**ALF1 (Tubulin-specific chaperone B), Saccharomyces cerevisiae**

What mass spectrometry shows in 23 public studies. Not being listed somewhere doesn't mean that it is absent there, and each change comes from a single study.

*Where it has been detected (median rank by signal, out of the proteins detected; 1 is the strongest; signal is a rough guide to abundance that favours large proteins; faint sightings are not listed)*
- cultured cells | #2100 of 3800 (22 studies, middle half 1700 to 2300)

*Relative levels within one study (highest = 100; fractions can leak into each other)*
- fractions of cultured cells: 50 kDa filter retentate 100, 30 kDa filter retentate 65, 100 kDa filter retentate 47

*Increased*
- clarified lysate of Saccharomyces cerevisiae BY4742 cells from log-phase culture; desiccated and rehydrated soluble fraction vs total lysate: 1.5-fold (n=3)